# Schizosaccharomyces pombe nsp1 (Nucleoporin nsp1)

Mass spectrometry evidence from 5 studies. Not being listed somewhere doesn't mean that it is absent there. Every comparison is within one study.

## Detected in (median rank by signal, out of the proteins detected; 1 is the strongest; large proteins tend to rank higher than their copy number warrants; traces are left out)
cultured cells: #820 of 1800 (4 studies, 520 to 990)

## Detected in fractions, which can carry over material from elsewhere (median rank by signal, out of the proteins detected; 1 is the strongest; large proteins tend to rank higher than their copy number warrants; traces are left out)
cultured cells, culture medium: #470 of 2800 (1 study)

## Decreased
culture medium of Schizosaccharomyces pombe cells grown in defined synthetic medium for 12 h; phosphate starvation for 12 h vs phosphate-replete medium: 1.6x (n=3)